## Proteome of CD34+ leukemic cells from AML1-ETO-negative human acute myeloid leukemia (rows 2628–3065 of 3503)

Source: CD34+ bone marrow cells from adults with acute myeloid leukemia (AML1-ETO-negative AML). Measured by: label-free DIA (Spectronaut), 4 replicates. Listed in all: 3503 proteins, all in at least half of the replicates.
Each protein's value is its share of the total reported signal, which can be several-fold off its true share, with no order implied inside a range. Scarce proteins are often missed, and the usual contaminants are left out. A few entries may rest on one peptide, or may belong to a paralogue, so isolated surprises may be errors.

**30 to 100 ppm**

| gene name | protein |
| --- | --- |
| AASDHPPT | L-aminoadipate-semialdehyde dehydrogenase-phosphopantetheinyl transferase |
| ACAD8 | Isobutyryl-CoA dehydrogenase, mitochondrial |
| ACADSB | Short/branched chain specific acyl-CoA dehydrogenase, mitochondrial |
| ACSL1 | Long-chain-fatty-acid--CoA ligase 1 |
| ACSS2 | Acetyl-coenzyme A synthetase, cytoplasmic |
| ACTN3 | Alpha-actinin-3 |
| ACTR10 | Actin-related protein 10 |
| ADISSP | Adipose-secreted signaling protein |
| AGL | Glycogen debranching enzyme |
| AGPAT5 | 1-acyl-sn-glycerol-3-phosphate acyltransferase epsilon |
| ALG2 | Alpha-1,3/1,6-mannosyltransferase ALG2 |
| ALKBH5 | RNA demethylase ALKBH5 |
| AMPD3 | AMP deaminase 3 |
| ANKRD28 | Serine/threonine-protein phosphatase 6 regulatory ankyrin repeat subunit A |
| AP3M1 | AP-3 complex subunit mu-1 |
| ARHGAP15 | Rho GTPase-activating protein 15 |
| ARHGAP30 | Rho GTPase-activating protein 30 |
| ARMT1 | Damage-control phosphatase ARMT1 |
| ATP13A1 | Endoplasmic reticulum transmembrane helix translocase |
| BAG1 | BAG family molecular chaperone regulator 1 |
| BAG4 | BAG family molecular chaperone regulator 4 |
| BAG5 | BAG family molecular chaperone regulator 5 |
| BLOC1S4 | Biogenesis of lysosome-related organelles complex 1 subunit 4 |
| BRIX1 | Ribosome biogenesis protein BRX1 homolog |
| BYSL | Bystin |
| C2orf49 | Ashwin |
| C8orf82 | UPF0598 protein C8orf82 |
| C9orf78 | Splicing factor C9orf78 |
| CA5B | Carbonic anhydrase 5B, mitochondrial |
| CASP1 | Caspase-1 |
| CCDC124 | Coiled-coil domain-containing protein 124 |
| CCDC137 | Coiled-coil domain-containing protein 137 |
| CCDC93 | Coiled-coil domain-containing protein 93 |
| CD36 | Platelet glycoprotein 4 |
| CENPV | Centromere protein V |
| CHCHD4 | Mitochondrial intermembrane space import and assembly protein 40 |
| CKAP4 | Cytoskeleton-associated protein 4 |
| CLNS1A | Methylosome subunit pICln |
| CLPTM1 | Putative lipid scramblase CLPTM1 |
| CNOT7 | CCR4-NOT transcription complex subunit 7 |
| CNOT9 | CCR4-NOT transcription complex subunit 9 |
| COIL | Coilin |
| COMMD9 | COMM domain-containing protein 9 |
| COPS3 | COP9 signalosome complex subunit 3 |
| COX7B2 | Cytochrome c oxidase subunit 7B2, mitochondrial |
| CPSF2 | Cleavage and polyadenylation specificity factor subunit 2 |
| CRAT | Carnitine O-acetyltransferase |
| CRTAP | Cartilage-associated protein |
| CTBS | Di-N-acetylchitobiase |
| CTSH | Pro-cathepsin H |
| CTSS | Cathepsin S |
| CUL3 | Cullin-3 |
| CUL4A | Cullin-4A |
| CUTC | Copper homeostasis protein cutC homolog |
| CWC22 | Pre-mRNA-splicing factor CWC22 homolog |
| CWC27 | Spliceosome-associated protein CWC27 homolog |
| CYBA | Cytochrome b-245 light chain |
| CYRIA | CYFIP-related Rac1 interactor A |
| DBN1 | Drebrin |
| DCTN3 | Dynactin subunit 3 |
| DDX47 | Probable ATP-dependent RNA helicase DDX47 |
| DDX56 | Probable ATP-dependent RNA helicase DDX56 |
| DHX38 | Pre-mRNA-splicing factor ATP-dependent RNA helicase PRP16 |
| DHX8 | ATP-dependent RNA helicase DHX8 |
| DNAJC3 | DnaJ homolog subfamily C member 3 |
| DNMT1 | DNA (cytosine-5)-methyltransferase 1 |
| E2F4 | Transcription factor E2F4 |
| EEFSEC | Selenocysteine-specific elongation factor |
| EHMT1 | Histone-lysine N-methyltransferase EHMT1 |
| EIF2B5 | Translation initiation factor eIF2B subunit epsilon |
| EXOC6 | Exocyst complex component 6 |
| FAM107B | Protein FAM107B |
| FAM50A | Protein FAM50A |
| FBP1 | Fructose-1,6-bisphosphatase 1 |
| FDX1 | Adrenodoxin, mitochondrial |
| FHIT | Bis(5'-adenosyl)-triphosphatase |
| FN3KRP | Ketosamine-3-kinase |
| FTO | Alpha-ketoglutarate-dependent dioxygenase FTO |
| FUCA2 | Plasma alpha-L-fucosidase |
| FXN | Frataxin, mitochondrial |
| GAA | Lysosomal alpha-glucosidase |
| GAK | Cyclin-G-associated kinase |
| GCSH | Glycine cleavage system H protein, mitochondrial |
| GID8 | Glucose-induced degradation protein 8 homolog |
| GIGYF2 | GRB10-interacting GYF protein 2 |
| GIMAP7 | GTPase IMAP family member 7 |
| GLG1 | Golgi apparatus protein 1 |
| GM2A | Ganglioside GM2 activator |
| GMNN | Geminin |
| GMPR2 | GMP reductase 2 |
| GNAI3 | Guanine nucleotide-binding protein G(i) subunit alpha-3 |
| GNAS | Guanine nucleotide-binding protein G(s) subunit alpha isoforms short |
| GPKOW | G-patch domain and KOW motifs-containing protein |
| GPX4 | Phospholipid hydroperoxide glutathione peroxidase GPX4 |
| GPX7 | Glutathione peroxidase 7 |
| GRN | Progranulin |
| GRPEL1 | GrpE protein homolog 1, mitochondrial |
| GRWD1 | Glutamate-rich WD repeat-containing protein 1 |
| HAGH | Hydroxyacylglutathione hydrolase, mitochondrial |
| HDGFL3 | Hepatoma-derived growth factor-related protein 3 |
| HEMGN | Hemogen |
| HGH1 | Protein HGH1 homolog |
| HIP1 | Huntingtin-interacting protein 1 |
| HS1BP3 | HCLS1-binding protein 3 |
| HSF1 | Heat shock factor protein 1 |
| IDE | Insulin-degrading enzyme |
| IFITM2 | Interferon-induced transmembrane protein 2 |
| IFT27 | Intraflagellar transport protein 27 homolog |
| IKBKB | Inhibitor of nuclear factor kappa-B kinase subunit beta |
| ILVBL | 2-hydroxyacyl-CoA lyase 2 |
| INPP1 | Inositol polyphosphate 1-phosphatase |
| INTS13 | Integrator complex subunit 13 |
| IRAG2 | Inositol 1,4,5-triphosphate receptor associated 2 |
| IRAK4 | Interleukin-1 receptor-associated kinase 4 |
| ISOC2 | Isochorismatase domain-containing protein 2 |
| JUP | Junction plakoglobin |
| KAT8 | Histone acetyltransferase KAT8 |
| KDM3B | Lysine-specific demethylase 3B |
| LACTB | Serine beta-lactamase-like protein LACTB, mitochondrial |
| LAIR1 | Leukocyte-associated immunoglobulin-like receptor 1 |
| LAS1L | Ribosomal biogenesis protein LAS1L |
| LDAH | Lipid droplet-associated hydrolase |
| LEO1 | RNA polymerase-associated protein LEO1 |
| LRRC40 | Leucine-rich repeat-containing protein 40 |
| MAP2K3 | Dual specificity mitogen-activated protein kinase kinase 3 |
| MAPKAPK2 | MAP kinase-activated protein kinase 2 |
| MARCKSL1 | MARCKS-related protein |
| MBP | Myelin basic protein |
| MCRIP1 | Mapk-regulated corepressor-interacting protein 1 |
| MCTS1 | Malignant T-cell-amplified sequence 1 |
| MED29 | Mediator of RNA polymerase II transcription subunit 29 |
| MEN1 | Menin |
| METTL26 | Methyltransferase-like 26 |
| MFAP1 | Microfibrillar-associated protein 1 |
| MFN2 | Mitofusin-2 |
| MFSD10 | Major facilitator superfamily domain-containing protein 10 |
| MGMT | Methylated-DNA--protein-cysteine methyltransferase |
| MICOS13 | MICOS complex subunit MIC13 |
| MIER1 | Mesoderm induction early response protein 1 |
| MORF4L1 | Mortality factor 4-like protein 1 |
| MPHOSPH6 | M-phase phosphoprotein 6 |
| MPV17 | Mitochondrial inner membrane protein Mpv17 |
| MRGBP | MRG/MORF4L-binding protein |
| MRPL13 | Large ribosomal subunit protein uL13m |
| MRPL14 | Large ribosomal subunit protein uL14m |
| MRPL27 | Large ribosomal subunit protein bL27m |
| MRPL28 | Large ribosomal subunit protein bL28m |
| MRPL46 | Large ribosomal subunit protein mL46 |
| MRPL57 | Large ribosomal subunit protein mL63 |
| MRPS17 | Small ribosomal subunit protein uS17m |
| MRPS25 | Small ribosomal subunit protein mS25 |
| MRPS26 | Small ribosomal subunit protein mS26 |
| MRPS27 | Small ribosomal subunit protein mS27 |
| MRPS35 | Small ribosomal subunit protein mS35 |
| MSRA | Mitochondrial peptide methionine sulfoxide reductase |
| MYBBP1A | Myb-binding protein 1A |
| MYG1 | MYG1 exonuclease |
| MYH1 | Myosin-1 |
| MYH7 | Myosin-7 |
| MYO1G | Unconventional myosin-Ig |
| NAA10 | N-alpha-acetyltransferase 10 |
| NAA40 | N-alpha-acetyltransferase 40 |
| NAPG | Gamma-soluble NSF attachment protein |
| NCALD | Neurocalcin-delta |
| NCF2 | Neutrophil cytosol factor 2 |
| NCF4 | Neutrophil cytosol factor 4 |
| NCK1 | SH2/SH3 adapter protein NCK1 |
| NCOR2 | Nuclear receptor corepressor 2 |
| NCSTN | Nicastrin |
| NDRG3 | Protein NDRG3 |
| NDUFB5 | NADH dehydrogenase [ubiquinone] 1 beta subcomplex subunit 5, mitochondrial |
| NEDD4L | E3 ubiquitin-protein ligase NEDD4-like |
| NELFE | Negative elongation factor E |
| NFYA | Nuclear transcription factor Y subunit alpha |
| NHLRC2 | NHL repeat-containing protein 2 |
| NIPBL | Nipped-B-like protein |
| NLRX1 | NLR family member X1 |
| NOB1 | RNA-binding protein NOB1 |
| NOL11 | Nucleolar protein 11 |
| NOL9 | Polynucleotide 5'-hydroxyl-kinase NOL9 |
| NPR3 | Atrial natriuretic peptide receptor 3 |
| NR3C1 | Glucocorticoid receptor |
| NRGN | Neurogranin |
| NT5C3A | Cytosolic 5'-nucleotidase 3A |
| NUBP2 | Cytosolic Fe-S cluster assembly factor NUBP2 |
| NUP160 | Nuclear pore complex protein Nup160 |
| NUP205 | Nuclear pore complex protein Nup205 |
| OXSM | 3-oxoacyl-[acyl-carrier-protein] synthase, mitochondrial |
| PACS1 | Phosphofurin acidic cluster sorting protein 1 |
| PADI3/PADI4 | Protein-arginine deiminase type-3 |
| PARP9 | Protein mono-ADP-ribosyltransferase PARP9 |
| PARPBP | PCNA-interacting partner |
| PDCL3 | Phosducin-like protein 3 |
| PDK3 | [Pyruvate dehydrogenase (acetyl-transferring)] kinase isozyme 3, mitochondrial |
| PDP1 | [Pyruvate dehydrogenase [acetyl-transferring]]-phosphatase 1, mitochondrial |
| PDXK | Pyridoxal kinase |
| PELP1 | Proline-, glutamic acid- and leucine-rich protein 1 |
| PHC2 | Polyhomeotic-like protein 2 |
| PIGBOS1 | Protein PIGBOS1 |
| PIGK | GPI-anchor transamidase |
| PIGS | GPI-anchor transamidase component PIGS |
| PIP4K2B | Phosphatidylinositol 5-phosphate 4-kinase type-2 beta |
| PLP2 | Proteolipid protein 2 |
| PM20D2 | Xaa-Arg dipeptidase |
| PNKP | Bifunctional polynucleotide phosphatase/kinase |
| POLB | DNA polymerase beta |
| POLD2 | DNA polymerase delta subunit 2 |
| POLR2C | DNA-directed RNA polymerase II subunit RPB3 |
| POLR2H | DNA-directed RNA polymerases I, II, and III subunit RPABC3 |
| POLR3F | DNA-directed RNA polymerase III subunit RPC6 |
| POM121 | Nuclear envelope pore membrane protein POM 121 |
| PPIP5K2 | Inositol hexakisphosphate and diphosphoinositol-pentakisphosphate kinase 2 |
| PPP5C | Serine/threonine-protein phosphatase 5 |
| PRKAA1 | 5'-AMP-activated protein kinase catalytic subunit alpha-1 |
| PRKAB1 | 5'-AMP-activated protein kinase subunit beta-1 |
| PRRC2A | Protein PRRC2A |
| PTER | N-acetyltaurine hydrolase |
| PTGR2 | Prostaglandin reductase 2 |
| PTPN18 | Tyrosine-protein phosphatase non-receptor type 18 |
| PTRH2 | Peptidyl-tRNA hydrolase 2, mitochondrial |
| PURA | Transcriptional activator protein Pur-alpha |
| RAB21 | Ras-related protein Rab-21 |
| RAB5B | Ras-related protein Rab-5B |
| RAB8B | Ras-related protein Rab-8B |
| RABGEF1 | Rab5 GDP/GTP exchange factor |
| RAP1GDS1 | Rap1 GTPase-GDP dissociation stimulator 1 |
| RASGRP2 | RAS guanyl-releasing protein 2 |
| RASSF2 | Ras association domain-containing protein 2 |
| RBM12B | RNA-binding protein 12B |
| RBM27 | RNA-binding protein 27 |
| RBMXL1 | RNA binding motif protein, X-linked-like-1 |
| RDH14 | Retinol dehydrogenase 14 |
| REXO4 | RNA exonuclease 4 |
| RFC1 | Replication factor C subunit 1 |
| RIPK1 | Receptor-interacting serine/threonine-protein kinase 1 |
| RNF114 | E3 ubiquitin-protein ligase RNF114 |
| RNF20 | E3 ubiquitin-protein ligase BRE1A |
| RNF213 | E3 ubiquitin-protein ligase RNF213 |
| RNF220 | E3 ubiquitin-protein ligase RNF220 |
| RRM1 | Ribonucleoside-diphosphate reductase large subunit |
| RRP7A | Ribosomal RNA-processing protein 7 homolog A |
| S100A1 | Protein S100-A1 |
| SCAMP1 | Secretory carrier-associated membrane protein 1 |
| SCRN1 | Secernin-1 |
| SEC23B | Protein transport protein Sec23B |
| SFT2D3 | Vesicle transport protein SFT2C |
| SGTA | Small glutamine-rich tetratricopeptide repeat-containing protein alpha |
| SLC27A2 | Long-chain fatty acid transport protein 2 |
| SMARCA4 | SWI/SNF-related matrix-associated actin-dependent regulator of chromatin subfamily A member 4 |
| SMS | Spermine synthase |
| SNRPB2 | U2 small nuclear ribonucleoprotein B'' |
| SNUPN | Snurportin-1 |
| SPEN | Msx2-interacting protein |
| SPIN1 | Spindlin-1 |
| STAT6 | Signal transducer and activator of transcription 6 |
| STAU1 | Double-stranded RNA-binding protein Staufen homolog 1 |
| STX4 | Syntaxin-4 |
| STX5 | Syntaxin-5 |
| STX8 | Syntaxin-8 |
| SUGP1 | SURP and G-patch domain-containing protein 1 |
| SUPT6H | Transcription elongation factor SPT6 |
| SYMPK | Symplekin |
| TAB1 | TGF-beta-activated kinase 1 and MAP3K7-binding protein 1 |
| TATDN1 | Deoxyribonuclease TATDN1 |
| TBL3 | Transducin beta-like protein 3 |
| TF | Serotransferrin |
| TGOLN2 | Trans-Golgi network integral membrane protein 2 |
| THOC6 | THO complex subunit 6 |
| TM9SF2 | Transmembrane 9 superfamily member 2 |
| TM9SF4 | Transmembrane 9 superfamily member 4 |
| TMA16 | Translation machinery-associated protein 16 |
| TMCO1 | Calcium load-activated calcium channel |
| TMED1 | Transmembrane emp24 domain-containing protein 1 |
| TMEM126A | Transmembrane protein 126A |
| TMEM263 | Transmembrane protein 263 |
| TNFAIP8 | Tumor necrosis factor alpha-induced protein 8 |
| TOP2A | DNA topoisomerase 2-alpha |
| TOR4A | Torsin-4A |
| TRMT1 | tRNA (guanine(26)-N(2))-dimethyltransferase |
| TSFM | Elongation factor Ts, mitochondrial |
| TTC1 | Tetratricopeptide repeat protein 1 |
| TTC5 | Tetratricopeptide repeat protein 5 |
| UACA | Uveal autoantigen with coiled-coil domains and ankyrin repeats |
| UBA5 | Ubiquitin-like modifier-activating enzyme 5 |
| UBE2G1 | Ubiquitin-conjugating enzyme E2 G1 |
| UBE2L6 | Ubiquitin/ISG15-conjugating enzyme E2 L6 |
| UBQLN2 | Ubiquilin-2 |
| UBQLN4 | Ubiquilin-4 |
| UGDH | UDP-glucose 6-dehydrogenase |
| UPF2 | Regulator of nonsense transcripts 2 |
| UQCR10 | Cytochrome b-c1 complex subunit 9 |
| UQCRQ | Cytochrome b-c1 complex subunit 8 |
| USF2 | Upstream stimulatory factor 2 |
| USP11 | Ubiquitin carboxyl-terminal hydrolase 11 |
| USP48 | Ubiquitin carboxyl-terminal hydrolase 48 |
| UTP4 | U3 small nucleolar RNA-associated protein 4 homolog |
| VEZF1 | Vascular endothelial zinc finger 1 |
| VPS18 | Vacuolar protein sorting-associated protein 18 homolog |
| VPS25 | Vacuolar protein-sorting-associated protein 25 |
| VTA1 | Vacuolar protein sorting-associated protein VTA1 homolog |
| WDR74 | WD repeat-containing protein 74 |
| WDR77 | Methylosome protein WDR77 |
| WDR81 | WD repeat-containing protein 81 |
| XPO7 | Exportin-7 |
| ZC3H18 | Zinc finger CCCH domain-containing protein 18 |
| ZEB2 | Zinc finger E-box-binding homeobox 2 |
| ZW10 | Centromere/kinetochore protein zw10 homolog |

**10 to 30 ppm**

| gene | name |
| --- | --- |
| AKAP8 | A-kinase anchor protein 8 |
| ALAD | Delta-aminolevulinic acid dehydratase |
| ANKRD44 | Serine/threonine-protein phosphatase 6 regulatory ankyrin repeat subunit B |
| ANP32E | Acidic leucine-rich nuclear phosphoprotein 32 family member E |
| APAF1 | Apoptotic protease-activating factor 1 |
| ARFGEF1 | Brefeldin A-inhibited guanine nucleotide-exchange protein 1 |
| ARL3 | ADP-ribosylation factor-like protein 3 |
| ATF7 | Cyclic AMP-dependent transcription factor ATF-7 |
| BCKDK | Branched-chain alpha-ketoacid dehydrogenase kinase |
| CBX2 | Chromobox protein homolog 2 |
| CC2D1A | Coiled-coil and C2 domain-containing protein 1A |
| CD38 | ADP-ribosyl cyclase/cyclic ADP-ribose hydrolase 1 |
| CD82 | CD82 antigen |
| CDC26 | Anaphase-promoting complex subunit CDC26 |
| CDK16/CDK17 | Cyclin-dependent kinase 16 |
| CERS2 | Ceramide synthase 2 |
| CERT1 | Ceramide transfer protein |
| CHD1 | Chromodomain-helicase-DNA-binding protein 1 |
| CIAO2A | Cytosolic iron-sulfur assembly component 2A |
| CKB | Creatine kinase B-type |
| COA3 | Cytochrome c oxidase assembly factor 3 homolog, mitochondrial |
| COMMD3 | COMM domain-containing protein 3 |
| CPSF3 | Cleavage and polyadenylation specificity factor subunit 3 |
| CTDSPL2 | CTD small phosphatase-like protein 2 |
| CTNND1 | Catenin delta-1 |
| CTSW | Cathepsin W |
| DCAF13 | DDB1- and CUL4-associated factor 13 |
| DDX52 | Probable ATP-dependent RNA helicase DDX52 |
| DENND10 | DENN domain-containing protein 10 |
| DNAJC11 | DnaJ homolog subfamily C member 11 |
| DNTTIP1 | Deoxynucleotidyltransferase terminal-interacting protein 1 |
| DOK2 | Docking protein 2 |
| DTNBP1 | Dysbindin |
| DYNLT1 | Dynein light chain Tctex-type 1 |
| ELANE | Neutrophil elastase |
| ELMOD2 | ELMO domain-containing protein 2 |
| ENDOD1 | Endonuclease domain-containing 1 protein |
| ENO3 | Beta-enolase |
| EXOC2 | Exocyst complex component 2 |
| EXOSC3 | Exosome complex component RRP40 |
| EXOSC4 | Exosome complex component RRP41 |
| EXOSC7 | Exosome complex component RRP42 |
| FGFR1OP2 | FGFR1 oncogene partner 2 |
| FHL1 | Four and a half LIM domains protein 1 |
| FLNC | Filamin-C |
| FNBP4 | Formin-binding protein 4 |
| GALNT2 | Polypeptide N-acetylgalactosaminyltransferase 2 |
| GEMIN5 | Gem-associated protein 5 |
| GIMAP1 | GTPase IMAP family member 1 |
| GLUL | Glutamine synthetase |
| GOLGA3 | Golgin subfamily A member 3 |
| GOLIM4 | Golgi integral membrane protein 4 |
| GPSM1 | G-protein-signaling modulator 1 |
| GRK5/GRK6 | G protein-coupled receptor kinase 5 |
| HEXIM1 | Protein HEXIM1 |
| HPF1 | Histone PARylation factor 1 |
| IFITM3 | Interferon-induced transmembrane protein 3 |
| IL1RAP | Interleukin-1 receptor accessory protein |
| IMP3 | U3 small nucleolar ribonucleoprotein protein IMP3 |
| INTS12 | Integrator complex subunit 12 |
| IPO4 | Importin-4 |
| ISYNA1 | Inositol-3-phosphate synthase 1 |
| ITGA4 | Integrin alpha-4 |
| KIN | DNA/RNA-binding protein KIN17 |
| KPNA3 | Importin subunit alpha-4 |
| KRR1 | KRR1 small subunit processome component homolog |
| LEMD3 | Inner nuclear membrane protein Man1 |
| LTF | Lactotransferrin |
| LY75 | Lymphocyte antigen 75 |
| MAP1A | Microtubule-associated protein 1A |
| MED15 | Mediator of RNA polymerase II transcription subunit 15 |
| MED9 | Mediator of RNA polymerase II transcription subunit 9 |
| METAP1 | Methionine aminopeptidase 1 |
| MNAT1 | CDK-activating kinase assembly factor MAT1 |
| MPDU1 | Mannose-P-dolichol utilization defect 1 protein |
| MRPL11 | Large ribosomal subunit protein uL11m |
| MRPL23 | Large ribosomal subunit protein uL23m |
| MRPL53 | Large ribosomal subunit protein mL53 |
| MRPS7 | Small ribosomal subunit protein uS7m |
| NCBP3 | Nuclear cap-binding protein subunit 3 |
| NDUFB1 | NADH dehydrogenase [ubiquinone] 1 beta subcomplex subunit 1 |
| NOC3L | Nucleolar complex protein 3 homolog |
| PEF1 | Peflin |
| PHF6 | PHD finger protein 6 |
| POGLUT2 | Protein O-glucosyltransferase 2 |
| POGZ | Pogo transposable element with ZNF domain |
| POLR2D | DNA-directed RNA polymerase II subunit RPB4 |
| POLR2J/POLR2J2/POLR2J3 | DNA-directed RNA polymerase II subunit RPB11-a |
| POP1 | Ribonucleases P/MRP protein subunit POP1 |
| PPAT | Amidophosphoribosyltransferase |
| PPIL4 | Peptidyl-prolyl cis-trans isomerase-like 4 |
| PPM1B | Protein phosphatase 1B |
| PPP2R5D | Serine/threonine-protein phosphatase 2A 56 kDa regulatory subunit delta isoform |
| PPP6R1 | Serine/threonine-protein phosphatase 6 regulatory subunit 1 |
| PRKAG1 | 5'-AMP-activated protein kinase subunit gamma-1 |
| PRPSAP2 | Phosphoribosyl pyrophosphate synthase-associated protein 2 |
| PSMB5 | Proteasome subunit beta type-5 |
| PTMS | Parathymosin |
| RAB34 | Ras-related protein Rab-34 |
| RAB44 | Ras-related protein Rab-44 |
| RAB9A/RAB9B | Ras-related protein Rab-9A |
| RABEP2 | Rab GTPase-binding effector protein 2 |
| RDH13 | Retinol dehydrogenase 13 |
| REPS1 | RalBP1-associated Eps domain-containing protein 1 |
| RIOX2 | Ribosomal oxygenase 2 |
| RNF2 | E3 ubiquitin-protein ligase RING2 |
| RPL7L1 | Ribosomal protein uL30-like |
| SATB1 | DNA-binding protein SATB1 |
| SERPINF2 | Alpha-2-antiplasmin |
| SLC3A2 | Amino acid transporter heavy chain SLC3A2 |
| SMC2 | Structural maintenance of chromosomes protein 2 |
| SYNGR2 | Synaptogyrin-2 |
| TCF12 | Transcription factor 12 |
| TLE3 | Transducin-like enhancer protein 3 |
| TMEM65 | Transmembrane protein 65 |
| TOR2A | Torsin-2A |
| TPSB2/TPSAB1 | Tryptase beta-2 |
| TRIAP1 | TP53-regulated inhibitor of apoptosis 1 |
| TTC9C | Tetratricopeptide repeat protein 9C |
| TXLNA | Alpha-taxilin |
| UBE3A | Ubiquitin-protein ligase E3A |
| USP47 | Ubiquitin carboxyl-terminal hydrolase 47 |
| UTP11 | Probable U3 small nucleolar RNA-associated protein 11 |
| VCPIP1 | Deubiquitinating protein VCPIP1 |
| VPS16 | Vacuolar protein sorting-associated protein 16 homolog |
| VPS26C | Vacuolar protein sorting-associated protein 26C |
| WARS2 | Tryptophan--tRNA ligase, mitochondrial |
| WASHC4 | WASH complex subunit 4 |
| WBP2 | WW domain-binding protein 2 |
| YIPF3 | Protein YIPF3 |
| ZNF384 | Zinc finger protein 384 |